# XP_020931513.1 (NADH dehydrogenase) in Sus scrofa

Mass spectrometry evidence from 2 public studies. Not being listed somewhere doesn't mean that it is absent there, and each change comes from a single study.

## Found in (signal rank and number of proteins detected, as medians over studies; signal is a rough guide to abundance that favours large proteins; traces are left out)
heart; no. 580 of 1300 (2 studies)
skeletal muscle (thigh); no. 690 of 1700 (1 study)
triceps brachii muscle; no. 640 of 950 (1 study)
skeletal muscle; no. 960 of 2100 (1 study)
skeletal muscle (upper arm); no. 1100 of 1600 (1 study)